## Zymomonas mobilis ZMO0976 – Mutant aldo/keto reductase

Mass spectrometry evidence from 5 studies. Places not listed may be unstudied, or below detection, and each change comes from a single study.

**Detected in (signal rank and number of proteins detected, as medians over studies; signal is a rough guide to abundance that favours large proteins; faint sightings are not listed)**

- cultured cells: rank 250 of 1500 (5 studies, 190 to 270)

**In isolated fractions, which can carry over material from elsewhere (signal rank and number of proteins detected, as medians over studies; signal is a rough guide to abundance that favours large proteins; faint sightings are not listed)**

- cultured cells, culture medium: rank 270 of 1200 (1 study)

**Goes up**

- cellobiose-adapted growth vs glucose growth [cell pellets of Zymomonas mobilis ZM4 expressing Caulobacter crescentus glycosyl hydrolase GH3]: 4.7-fold (n=3)
- sucrose-adapted growth vs glucose growth [cell pellets of Zymomonas mobilis ZM4 expressing Caulobacter crescentus glycosyl hydrolase GH3]: 1.9-fold (n=3)
- cellobiose-adapted growth vs glucose growth [extracellular fraction (culture supernatant) of Zymomonas mobilis ZM4 expressing Caulobacter crescentus glycosyl hydrolase GH3]: 2.9-fold (n=3)
- sucrose-adapted growth vs glucose growth [extracellular fraction (culture supernatant) of Zymomonas mobilis ZM4 expressing Caulobacter crescentus glycosyl hydrolase GH3]: 1.7-fold (n=3)
- aerobic vs anaerobic growth, rich medium, growth phase [Zymomonas mobilis ZM4 cells grown in rich medium with glucose]: 1.7-fold (n=3)
- aerobic vs anaerobic growth, rich medium, stationary phase [Zymomonas mobilis ZM4 cells grown in rich medium with glucose]: 2.4-fold (n=3)
- minimal vs rich medium, anaerobic, growth phase [Zymomonas mobilis ZM4 cells grown in minimal medium with glucose vs Zymomonas mobilis ZM4 cells grown in rich medium with glucose]: 1.6-fold (n=3)
- 6 h vs first sample during ammonium-limited shift to N2 fixation [anaerobic minimal-medium cultures of Zymomonas mobilis ZM4 grown on glucose]: 2.1-fold (n=3)
- 50% hydrolysate vs minimal medium [Zymomonas mobilis ZM4 cultures grown anaerobically]: 1.6-fold (n=3)
- 100% hydrolysate vs minimal medium [Zymomonas mobilis ZM4 cultures grown anaerobically]: 3.4-fold (n=3)
- 0.15 M isobutanol vs untreated minimal medium [Zymomonas mobilis ZM4 cultures grown anaerobically]: 1.8-fold (n=4)